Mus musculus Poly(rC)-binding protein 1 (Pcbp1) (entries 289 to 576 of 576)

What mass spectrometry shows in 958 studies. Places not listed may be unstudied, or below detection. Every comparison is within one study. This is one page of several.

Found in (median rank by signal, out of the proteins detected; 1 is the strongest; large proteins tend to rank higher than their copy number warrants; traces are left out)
  neural retina [rank 680 of 6200 (2 studies, 430 to 920)]
  J774A.1 cells (Mus musculus with Mycobacterium smegmatis) [rank 170 of 390 (1 study)]
  forebrain [rank 600 of 4700 (2 studies, 270 to 940)]
  Renca cells [rank 270 of 920 (1 study)]
  intestinal villus [rank 290 of 1000 (1 study)]
  heart endothelial cells [rank 260 of 820 (1 study)]
  heart [rank 520 of 3400 (38 studies, middle half 400 to 730)]
  epididymal white adipose tissue [rank 630 of 4800 (5 studies, 280 to 820)]
  rectus femoris muscle [rank 480 of 2700 (1 study)]
  cortex [rank 540 of 3400 (4 studies, 340 to 580)]
  ventral tegmental area [rank 530 of 3200 (1 study)]
  myeloid-derived suppressor cells [rank 170 of 340 (1 study)]
  tibialis anterior muscle [rank 420 of 2000 (3 studies, 380 to 1100)]
  cerebral cortex [rank 630 of 4500 (15 studies, middle half 480 to 900)]
  heart left ventricle [rank 480 of 2500 (8 studies, middle half 410 to 580)]
  brown adipose tissue [rank 590 of 3800 (12 studies, middle half 510 to 710)]
  bone marrow-derived dendritic cells (Mus musculus with Murine coronavirus) [rank 480 of 2600 (1 study)]
  tendon [rank 540 of 3000 (2 studies, 500 to 580)]
  synovial fluid [rank 450 of 2000 (1 study)]
  diaphragm [rank 790 of 6100 (1 study)]
  muscle [rank 600 of 3500 (2 studies, 500 to 700)]
  inhibitory forebrain neurons [rank 620 of 3800 (1 study)]
  bone marrow myeloid cells [rank 180 of 300 (1 study)]
  skeletal muscle [rank 610 of 3500 (14 studies, middle half 480 to 720)]
  intestinal crypt (Paneth cell-enriched) [rank 330 of 1000 (1 study)]
  seminal vesicle [rank 250 of 560 (1 study)]
  aorta [rank 550 of 2800 (6 studies, 240 to 870)]
  gastrocnemius muscle [rank 620 of 3400 (5 studies, 370 to 1000)]
  soleus muscle [rank 630 of 3500 (8 studies, middle half 520 to 720)]
  medial forebrain bundle [rank 410 of 1500 (1 study)]
  prefrontal cortex [rank 810 of 5600 (4 studies, 680 to 1700)]
  skeletal muscle endothelial cells [rank 310 of 810 (1 study)]
  ventral mesencephalon [rank 430 of 1500 (1 study)]
  mixed forebrain culture [rank 650 of 3300 (1 study)]
  intestinal crypts [rank 700 of 3800 (2 studies, 590 to 810)]
  spinal cord stem cell cultures [rank 800 of 4900 (1 study)]
  caudate putamen [rank 440 of 1500 (1 study)]
  dendritic cells [rank 270 of 560 (1 study)]
  trachea [rank 410 of 1300 (1 study)]
  lung endothelial cells [rank 350 of 900 (1 study)]
  dorsal root ganglion [rank 960 of 6600 (2 studies, 510 to 1400)]
  Th17 cells [rank 800 of 4600 (2 studies, 160 to 1400)]
  PMJ2-R cells [rank 230 of 370 (1 study)]
  cecal submucosal edema [rank 550 of 2100 (1 study)]
  triceps brachii muscle [rank 540 of 2000 (1 study)]
  quadriceps muscle [rank 680 of 3100 (3 studies, 620 to 2100)]
  Hoxb8-FL cells [rank 630 of 2600 (1 study)]
  NSC-34 cells [rank 980 of 6300 (1 study)]
  ileum [rank 490 of 1600 (3 studies, 420 to 700)]
  kidney cortex [rank 520 of 1700 (2 studies, 390 to 640)]
  B16-F10 cells [rank 1100 of 7400 (1 study)]
  medial prefrontal cortex [rank 620 of 2400 (1 study)]
  middle cerebral artery [rank 420 of 1100 (1 study)]
  extensor digitorum longus muscle [rank 750 of 3400 (2 studies, 630 to 870)]
  dorsal root ganglion macrophages [rank 560 of 1900 (1 study)]
  cortical astrocytes [rank 810 of 3900 (2 studies, 330 to 1300)]
  intestinal smooth muscle [rank 420 of 960 (1 study)]
  kidney (Mus musculus with Mouse kidney parvovirus) [rank 620 of 2100 (1 study)]
  motor cortex [rank 630 of 2100 (1 study)]
  reticulocytes [rank 620 of 2000 (1 study)]
  cortical projection neurons [rank 530 of 1400 (1 study)]
  Purkinje cells [rank 720 of 2600 (1 study)]
  sperm [rank 930 of 4200 (3 studies, 760 to 1500)]
  superior mesenteric artery [rank 710 of 2400 (1 study)]
  preosteoclasts [rank 1100 of 5600 (1 study)]
  aortic arch [rank 640 of 1900 (2 studies, 600 to 680)]
  brain interstitial fluid [rank 330 of 510 (1 study)]
  flexor digitorum brevis muscle [rank 600 of 1700 (1 study)]
  blood plasma [rank 490 of 1100 (3 studies, 270 to 750)]
  kidney abscess (Mus musculus with Staphylococcus aureus) [rank 690 of 2100 (1 study)]
  cardiomyocytes [rank 640 of 1800 (3 studies, 470 to 960)]
  hippocampal slice culture [rank 640 of 1800 (1 study)]
  suprachiasmatic nucleus [rank 590 of 1500 (1 study)]
  ileum (Mus musculus with Schistosoma mansoni) [rank 500 of 1100 (1 study)]
  cultured hippocampal neurons [rank 1000 of 4400 (1 study)]
  adipose tissue [rank 1300 of 6500 (1 study)]
  abscess interface (Mus musculus with Staphylococcus aureus) [rank 790 of 2200 (1 study)]
  skeletal muscle fibers [rank 720 of 1700 (2 studies, 500 to 940)]
  colon epithelium (Mus musculus with Citrobacter rodentium) [rank 1400 of 6300 (1 study)]
  kidney glomerulus [rank 1900 of 8800 (1 study)]
  heart infarct border zone [rank 1100 of 2900 (1 study)]
  cerebrospinal fluid [rank 1100 of 2500 (2 studies)]
  ascites [rank 1000 of 1500 (2 studies, 720 to 1300)]
  urine [rank 1300 of 2000 (1 study)]
  kidney tubules [rank 2400 of 6100 (2 studies, 1800 to 2900)]

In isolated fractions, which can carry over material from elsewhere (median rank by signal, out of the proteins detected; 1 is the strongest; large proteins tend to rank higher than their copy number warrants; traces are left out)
  liver, extracellular matrix [rank 33 of 2800 (1 study)]
  bone marrow, membranes [rank 59 of 8500 (1 study)]
  iKras PDAC cells, RNA-bound proteins (OOPS interface) [rank 35 of 2200 (1 study)]
  embryonic stem cells, chromatin [rank 72 of 3500 (5 studies, 45 to 140)]
  C2C12 cells, cytoplasm [rank 120 of 6900 (1 study)]
  mesothelial cells, membranes [rank 120 of 6000 (1 study)]
  K7M2 cells, extracellular vesicles [rank 47 of 700 (1 study)]
  early differentiated embryonic stem cells, chromatin [rank 120 of 4200 (1 study)]
  C2C12 cells, nucleus [rank 150 of 5800 (1 study)]
  embryonic stem cells, nuclear extract [rank 120 of 3200 (2 studies, 48 to 180)]
  epiblast stem cells, chromatin [rank 130 of 4000 (1 study)]
  stem cells, chromatin [rank 140 of 4300 (1 study)]
  liver, nucleus [rank 120 of 2800 (1 study)]
  small intestinal epithelial cells, cytosol [rank 170 of 4900 (1 study)]
  embryonic stem cells, nucleus [rank 160 of 4200 (3 studies, 140 to 190)]
  cancer-associated fibroblasts, culture medium [rank 150 of 3400 (1 study)]
  RAW264.7 cells, exosomes [rank 75 of 790 (1 study)]
  cytotoxic T cells, culture medium [rank 86 of 1000 (1 study)]
  frontal cortex, synaptosomes [rank 150 of 3000 (1 study)]
  bone marrow neutrophils, neutrophil extracellular traps [rank 200 of 4600 (1 study)]
  pachytene/diplotene/diakinesis spermatocytes, chromatin [rank 130 of 2000 (1 study)]
  heart, decellularized extracellular matrix [rank 150 of 2600 (1 study)]
  embryonic stem cells, cytosol [rank 170 of 3300 (1 study)]
  bone marrow, cytoplasm [rank 260 of 7300 (1 study)]
  liver, pericentric heterochromatin [rank 140 of 2100 (1 study)]
  small intestinal epithelial cells, membranes [rank 250 of 6400 (1 study)]
  brain, nucleus [rank 170 of 3100 (1 study)]
  pancreas, extracellular matrix-enriched fraction [rank 110 of 1200 (1 study)]
  brain microvessels, microvascular fragments [rank 320 of 9100 (1 study)]
  induced regulatory T cells, cell surface [rank 160 of 2400 (1 study)]
  mesothelial cells, cytosol [rank 220 of 4200 (1 study)]
  pluripotent stem cells, chromatin [rank 260 of 5600 (1 study)]
  B16-F10 cells, protein aggregates [rank 130 of 1400 (1 study)]
  bone marrow neutrophils, neutrophil extracellular traps (Mus musculus with SFTS virus) [rank 240 of 4200 (1 study)]
  J774 macrophages, light membranes [rank 220 of 3100 (1 study)]
  hippocampus, cytosol [rank 350 of 7800 (1 study)]
  pancreas, soluble fraction [rank 270 of 4000 (1 study)]
  astrocytes, culture medium [rank 250 of 3400 (1 study)]
  embryonic stem cells, acid-extracted histones [rank 110 of 720 (2 studies, 35 to 190)]
  MH-S cells, extracellular vesicles [rank 280 of 4300 (1 study)]
  intestinal organoids, mitochondria [rank 230 of 2700 (1 study)]
  cerebral cortex, cytosol [rank 400 of 8200 (1 study)]
  cortical neuron neurites, neurites [rank 310 of 4500 (1 study)]
  brain, pericentric heterochromatin [rank 250 of 2800 (1 study)]
  liver, cytoplasm [rank 380 of 6600 (1 study)]
  hippocampus, soluble fraction [rank 180 of 1500 (1 study)]
  liver, post-nuclear supernatant [rank 300 of 3800 (1 study)]
  Matrigel, extracellular matrix [rank 110 of 460 (1 study)]
  cortical neuron soma, soma [rank 380 of 5800 (1 study)]
  MC3T3-E1 cells, matrix vesicles [rank 210 of 1600 (1 study)]
  brain endothelial cells, extracellular vesicles [rank 380 of 4900 (1 study)]
  embryonic fibroblasts, membranes [rank 330 of 3700 (1 study)]
  Melan-a cells, culture medium [rank 160 of 850 (1 study)]
  E0771 LM2 cells, plasma membrane [rank 330 of 3300 (1 study)]
  Tm1 cells, culture medium [rank 180 of 940 (1 study)]
  GT1-7 cells, light organelle pellet [rank 340 of 3500 (1 study)]
  Engelbreth-Holm-Swarm sarcoma, extracellular matrix [rank 240 of 1600 (1 study)]
  splenic dendritic cells, plasma membrane [rank 220 of 1400 (1 study)]
  B16-F1 cells, extracellular vesicles [rank 240 of 1500 (1 study)]
  RAW264.7 cells, culture medium [rank 160 of 680 (1 study)]
  4T1 cells, microvesicles [rank 140 of 460 (1 study)]
  cytotoxic T cells, extracellular vesicles [rank 250 of 1500 (1 study)]
  gonadal white adipocytes, culture medium [rank 540 of 6900 (1 study)]
  B16-F10 cells, extracellular vesicles [rank 250 of 1400 (2 studies, 190 to 300)]
  retina outer nuclear layer, outer nuclear layer [rank 370 of 3200 (1 study)]
  iKras PDAC cells, OOPS organic phase [rank 340 of 2600 (1 study)]
  embryonic fibroblasts, chromatin gradient fraction 5 [rank 160 of 570 (1 study)]
  RAW264.7 cells, phagosomes [rank 350 of 2800 (1 study)]
  liver, nuclear extract [rank 550 of 6500 (1 study)]
  embryonic fibroblasts, culture medium [rank 330 of 2300 (2 studies, 260 to 400)]
  embryonic stem cells, mitotic chromosomes [rank 390 of 3100 (1 study)]
  GT1-7 cells, mitochondria [rank 410 of 3400 (1 study)]
  bone marrow-derived dendritic cells, phagosomes [rank 340 of 2300 (1 study)]
  Neuro-2a cells, insoluble fraction [rank 200 of 800 (1 study)]
  bone marrow-derived macrophages, phagosomes [rank 340 of 2100 (1 study)]
  Neuro-2a cells, soluble fraction [rank 260 of 1300 (1 study)]
  striatum, synaptosomes [rank 660 of 7800 (1 study)]
  fibroblasts, culture medium [rank 330 of 1900 (2 studies, 170 to 480)]
  retina, membranes [rank 390 of 2600 (2 studies, 170 to 610)]
  liver, membranes [rank 450 of 3500 (1 study)]
  cortical neurons, membranes [rank 340 of 1900 (1 study)]
  B16-F1R2 cells, extracellular vesicles [rank 300 of 1500 (1 study)]
  cerebral cortex, synaptosomes [rank 700 of 8100 (1 study)]
  inferior colliculus, synaptosome-enriched P2 fraction [rank 540 of 4700 (1 study)]
  pancreatic cancer cells, culture medium [rank 420 of 2800 (1 study)]
  hepatic stellate cells, cytosol [rank 440 of 3100 (1 study)]
  cortical cultures, culture medium (Mus musculus with Human alphaherpesvirus 1) [rank 400 of 2600 (1 study)]
  RAW264.7 cells, extracellular vesicles [rank 240 of 930 (1 study)]
  kidney, nuclear extract [rank 710 of 7200 (1 study)]
  cultured cancer cell lines, extracellular vesicles [rank 320 of 1400 (1 study)]
  hepatic stellate cells, membranes [rank 540 of 3900 (1 study)]
  embryonic stem cells, cell surface [rank 280 of 1000 (1 study)]
  MC38 cells, culture medium [rank 380 of 1800 (1 study)]
  lung, nuclear extract [rank 780 of 7400 (1 study)]
  T-cell blasts, T-cell immunological synaptosomes [rank 530 of 3300 (1 study)]
  primary hepatocytes, culture medium [rank 490 of 2900 (1 study)]
  forebrain excitatory neurons, nucleus [rank 440 of 2100 (1 study)]
  primary myoblasts, cytoplasm [rank 610 of 3800 (1 study)]
  heart, membranes [rank 600 of 3800 (2 studies, 600 to 610)]
  spinal cord, insoluble fraction [rank 610 of 3800 (1 study)]
  cerebellum, synaptic membranes [rank 540 of 3000 (1 study)]
  cortical cultures, culture medium [rank 500 of 2500 (1 study)]
  dermal microvascular endothelial cells, extracellular vesicles [rank 580 of 3300 (1 study)]
  embryonic fibroblasts, chromatin gradient fraction 4 [rank 450 of 1900 (1 study)]
  dental epithelium, nucleus [rank 470 of 2000 (1 study)]
  9091 pancreatic cancer cells, culture medium [rank 560 of 2700 (1 study)]
  testis, 80S ribosomes [rank 400 of 1400 (1 study)]
  hepatocytes, culture medium [rank 400 of 1400 (1 study)]
  hippocampus, synaptosomes [rank 680 of 4000 (4 studies, 590 to 1300)]
  embryonic fibroblasts, cytoplasm [rank 480 of 2000 (1 study)]
  liver, mitochondria [rank 570 of 2700 (1 study)]
  splenic dendritic cells, intracellular compartment [rank 420 of 1500 (1 study)]
  embryonic fibroblasts, chromatin gradient fraction 2 [rank 500 of 1900 (1 study)]
  retina photoreceptor segments, photoreceptor segments [rank 630 of 3000 (1 study)]
  brain, membranes [rank 560 of 2300 (2 studies, 210 to 920)]
  8661 pancreatic cancer cells, culture medium [rank 610 of 2600 (1 study)]
  tail tendon, soluble fraction [rank 610 of 2600 (1 study)]
  T-cell blasts, exosomes [rank 680 of 3100 (1 study)]
  brain, synaptoneurosomes [rank 800 of 4300 (1 study)]
  brain and spinal cord, myelin [rank 830 of 4400 (1 study)]
  hippocampus, synaptic membranes [rank 670 of 2900 (1 study)]
  brain, extracellular vesicles [rank 600 of 2100 (1 study)]
  synaptosomes [rank 720 of 3000 (1 study)]
  striatum synaptosomes, synaptosomes [rank 690 of 2500 (1 study)]
  brain, mitochondria [rank 730 of 2700 (2 studies, 700 to 750)]
  hippocampus, P2 membrane fraction [rank 810 of 2900 (1 study)]
  striatum, synaptic membranes [rank 840 of 3000 (1 study)]
  prefrontal cortex, synaptic membranes [rank 880 of 3100 (1 study)]
  heart left ventricle, soluble fraction [rank 1100 of 3800 (1 study)]

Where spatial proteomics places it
  cytosol [RAW264.7 cells]
  cytoplasm [liver]
  nucleus [RAW264.7 cells]

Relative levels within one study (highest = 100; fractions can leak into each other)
  blastocyst 100, morula 46, germinal vesicle oocytes 45, 1-cell embryo 40, down to 4-cell embryo 28
  thymus 100, spleen 60, lung 35, kidney 6
  microglia 100, BV-2 cells 53, cultured microglia 33
  spleen 100, liver 99, bone marrow 84, large intestine 70, down to small intestine 47
  cone photoreceptors 100, rod photoreceptors 86, retina 41
  fractions of 4T1 cells: large extracellular vesicles 100, small extracellular vesicles 82, 2800 g pellet 75, blebbisomes 50, down to motile vesicles 12

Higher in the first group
  blastocysts from C57BL/6J female x PWK/PhJ male mice, cultured in vitro from 8-cell embryos vs full-grown oocytes of C57BL/6J female mice; blastocyst vs full-grown oocyte: 2.2x (n=2)
  cultured early preimplantation embryos of mice; untreated culture for 12 h vs 0 h: 2x (n=2)
  heart tissue of mice; heterozygous Chchd10 mutant knock-in vs wild type: 1.5x (n=4)
  liver of LAP-tTA/tetO-MYC mice; MYC-driven hepatocellular carcinoma (MYC on) vs normal liver (MYC off): 3.9x (n=9)
  matrix vesicles isolated from extracellular matrix of MC3T3-E1 mouse osteoblast cultures; day 21 vs day 7 of osteogenic differentiation: 1.5x (n=3)
  oocyte-like cells (mini-oocytes) induced in culture from mouse embryonic stem cells vs fully grown oocytes collected from ovaries of mice; 4F mini-oocytes (day 21) vs in vivo fully grown oocytes: 1.7x (n=3)
  purified monocytic myeloid-derived suppressor cells differentiated ex vivo from bone marrow of C57BL/6 mice vs ex vivo differentiated bone marrow-derived myeloid cells of C57BL/6 mice cultured in B16F0-MCSF conditioned medium; monocytic MDSC vs TAM: 2.3x (n=3)
  primary hepatocytes isolated from liver of adult male C57BL/6NTac mice and 2D-cultured vs liver of adult male C57BL/6NTac mice; 24 h 2D culture of primary hepatocytes vs whole liver: 2.4x (n=8)
  sorted male germ cells from mouse testis; early diplotene vs late pachytene spermatocytes: 1.6x (n=3)
  superior mesenteric artery of 14-week-old mice; smooth muscle-specific LRP1 knockout vs wild type: 1.6x (n=4)
  24 h urine collections from adult LRP2(fl/fl);apoE-Cre mice; proximal tubule megalin deletion vs Cre-negative control, before cardiac arrest and CPR: 5.1x (n=2)

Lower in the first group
  conditioned medium of lethally irradiated mouse 3T3-J2 fibroblast feeder cells; low-quality vs standard-quality feeder layer, medium at 6 h: 2.4x (n=3)
  single pre-implantation mouse embryos; mTOR inhibitor (5 days) vs normal E4.5: 1.8x (n=4)
  membrane fraction of bone marrow cells from INR leukemic mice co-cultured with bone marrow endothelial cells; Compound 27 Elovl1 inhibitor (7 days) vs vehicle: 1.9x (n=3)
  ribosome-associated proteins enriched by RAPIDASH from mouse E14 embryonic stem cells vs ribosome-containing sucrose cushion pellet from mouse E14 embryonic stem cells; RAPIDASH eluate vs sucrose cushion pellet: 1.7x (n=3)
  ultrapure mitochondria isolated from hearts of 17-week-old mice; Ssbp1 knockout vs control: 1.4x (n=5)
  neutrophils differentiated from mouse Hoxb8 cells for 4 days vs mouse Hoxb8 cell-derived progenitors, before differentiation; day 4 neutrophils vs day 0 progenitors, control cells: 1.6x (n=3)
  whole lenses of postnatal day 30 C57BL/6J mice vs whole lenses of postnatal day 1 C57BL/6J mice; postnatal day 30 vs postnatal day 1, wild type: 1.3x (n=3)
  sorted male germ cells from mouse testis; zygotene vs leptotene spermatocytes: 1.6x (n=3)
  synaptic membrane fraction from striatum of mice; glutamatergic neuron-specific Fbxo7 knockout vs wild type: 2.4x (n=3)

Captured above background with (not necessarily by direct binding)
  brain tissue of wild-type and R6/2 Huntington's disease model mice, co-immunoprecipitation; anti-RBM5 rabbit antibody pull-down vs no-antibody control, wild type: 5.8x (n=4)
  RNA-bound peptides from brain cells of 12-week-old wild-type and R6/2 Huntington's disease model mice; UV cross-linked vs non-cross-linked, wild type: 6.3x (n=5)
  RNA-bound peptides from brain cells of 12-week-old wild-type and R6/2 Huntington's disease model mice; UV cross-linked vs non-cross-linked, R6/2 model: 9.5x (n=5)
  pull-downs with anti-gephyrin or control binders from cortex and hippocampus lysates of adult C57BL/6J mice; anti-gephyrin DARPin-hFc 27G2 pull-down vs control DARPin E3_5-hFc pull-down: quantified only in DARPin 27G2 (n=3, technical repeats)
  affinity pull-downs from cultured mouse cells; TBK1 pull-down vs GFP alone: 3.2x (n=8)
  affinity pull-downs from cultured mouse cells; TUBA4A pull-down vs GFP alone: 4.7x (n=8)
  streptavidin pull-downs of BirA*-fusion proximity labeling in mouse embryonic fibroblasts (MEFs); BirA*-Roquin-1 pull-down vs BirA* alone: 3.6x (n=4)
  anti-FLAG pull-downs from Atg7 knockout mouse embryonic fibroblasts; ATG7(2) pull-down vs empty vector pull-down: 2.2x (n=3)
  EU-RNA click-chemistry pull-downs from mouse embryonic stem cells; EU-labelled vs no-EU control, 0 h of NANOG degradation: 3.2x (n=3)
  EU-RNA click-chemistry pull-downs from mouse embryonic stem cells; EU-labelled vs no-EU control, 2 h of NANOG degradation: 2.5x (n=3)
  EU-RNA click-chemistry pull-downs from mouse embryonic stem cells; EU-labelled vs no-EU control, 6 h of NANOG degradation: 2.8x (n=3)
  ChIP pull-downs of crosslinked chromatin from mouse liver; TRF2 ChIP vs IgG ChIP: 4.9x (n=4)
  anti-HA pull-downs from mouse N2a cells stably expressing HA-FLAG-tagged proteins; HA-FLAG-CCNF pull-down vs HA-FLAG-TBC1D7 pull-down: 2.4x (n=3)
  anti-DDX41 or IgG immunoprecipitates from mouse retina; anti-DDX41 pull-down from wild-type vs IgG control pull-down: 3.1x (n=4)
  streptavidin pull-downs from striatum of adult mice with APEX2 expressed in dopaminergic neurons; APEX2 labeling vs APEX2-negative control: 9.8x (n=4)
  streptavidin pull-downs from ventral midbrain of adult mice with APEX2 expressed in dopaminergic neurons; APEX2 labeling vs APEX2-negative control: 3.6x (n=4)

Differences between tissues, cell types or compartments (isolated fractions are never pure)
  extracellular vesicles from mouse 4T1 breast cancer cells; MoVes vs small EVs: 6.2x lower (n=3)
  extracellular vesicles from mouse 4T1 breast cancer cells; MoVes vs large EVs: 9.4x lower (n=3)
  Mus musculus; dentate gyrus granule cells vs CA pyramidal cells: 1.7x higher (n=2)
  Mus musculus nuclear extract; kidney vs liver, ZT10: 1.9x lower (n=3)
  Mus musculus; lung vs kidney: 5.3x higher (n=3)
  Mus musculus nuclear extract; lung vs liver, ZT7: 1.7x lower (n=3)
  Mus musculus nuclear extract; lung vs liver, ZT10: 1.9x lower (n=3)
  Mus musculus; pDC vs cDC1: 2x lower (n=4)
  Mus musculus; outer nuclear layer vs photoreceptor segments, in control mice: 1.7x higher (n=6)
  Mus musculus T-cell blasts; TIS vs parental cell lysate: 1.7x lower (n=3)
  Mus musculus T-cell blasts; exosomes vs parental cell lysate: 1.7x lower (n=3)

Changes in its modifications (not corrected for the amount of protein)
  S111 phosphorylation (P60335): hippocampus of adult male C57BL/6N mice; pilocarpine-induced status epilepticus vs mock treatment, both 24 h after, diazepam given to both: 1.8x higher (n=4)
  S173 phosphorylation (P60335): mouse Ba/F3 pro-B cells expressing JAK2; JAK2 V617F vs wild-type JAK2, both untreated: 2.2x higher (n=4)
  S173 phosphorylation (P60335): mouse Ba/F3 pro-B cells expressing JAK2; ruxolitinib and EPO vs EPO alone, wild-type JAK2: 1.8x higher (n=4)
  S173 phosphorylation (P60335): brain (anterior left hemisphere) of mice; P301S (PS19) tauopathy model vs wild type: 1.7x higher (n=4)
  S173 phosphorylation (Q15365): Erk1-knockout, Erk2-null mouse embryonic stem cells expressing analogue-sensitive Erk2 Q103A and inducible cRAF-ErT2; 1-NM-PP1 vs DMSO pretreatment, both with 4OHT induction: 1.8x lower (n=3)
  S190 phosphorylation (Q15365): Erk1-knockout, Erk2-null mouse embryonic stem cells expressing analogue-sensitive Erk2 Q103A and inducible cRAF-ErT2; 4OHT induction of cRAF-ErT2 (2 h) vs non-induced, both with DMSO: 1.5x higher (n=3)
  S190 phosphorylation (Q15365): Erk1-knockout, Erk2-null mouse embryonic stem cells expressing analogue-sensitive Erk2 Q103A and inducible cRAF-ErT2; 1-NM-PP1 vs DMSO pretreatment, both with 4OHT induction: 1.5x lower (n=3)
  S231 phosphorylation (P60335): mouse 3T3-L1 adipocytes differentiated in culture; insulin (100 nM, 10 min) vs no insulin, in MPQ-treated cells: 7.6x higher (n=4)
  S231 phosphorylation (P60335): mouse 3T3-L1 adipocytes differentiated in culture; antimycin A vs untreated, both insulin-stimulated: 2.8x lower (n=4)
  S264 phosphorylation (P60335): 3T3-L1 adipocytes differentiated in culture from fibroblasts; insulin stimulation vs no insulin, both untreated: quantified only in control insulin (n=4)
  S264 phosphorylation (P60335): mouse 3T3-L1 adipocytes differentiated in culture; insulin (100 nM, 10 min) vs no insulin, in control cells: 8.8x higher (n=6)
  S264 phosphorylation (P60335): mouse 3T3-L1 adipocytes differentiated in culture; insulin (100 nM, 10 min) vs no insulin, in chronic insulin-treated cells: 7x higher (n=4)
  S264 phosphorylation (P60335): mouse 3T3-L1 adipocytes differentiated in culture; insulin (100 nM, 10 min) vs no insulin, in dexamethasone-treated cells: 7.6x higher (n=4)
  S264 phosphorylation (P60335): mouse 3T3-L1 adipocytes differentiated in culture; insulin (100 nM, 10 min) vs no insulin, in TNF-treated cells: 7.8x higher (n=4); this study has 2 more such comparisons
  S264 phosphorylation (P60335): cortex of 4-6 week-old mice; TrkC D240A;D242A knock-in vs wild type: 1.3x lower (n=4)
  S264 phosphorylation (P60335): ULK1/ULK2 double knockout mouse embryonic fibroblasts; HBSS starvation (1 h) vs fed DMEM, in ULK1-re-expressing cells: 2x lower (n=5)
  Y207 phosphotyrosine (P60335): mouse NMuMG mammary epithelial cells stably expressing the indicated construct; Fgfr2 lacking exon 18 vs full-length Fgfr2: 1.9x higher (n=3)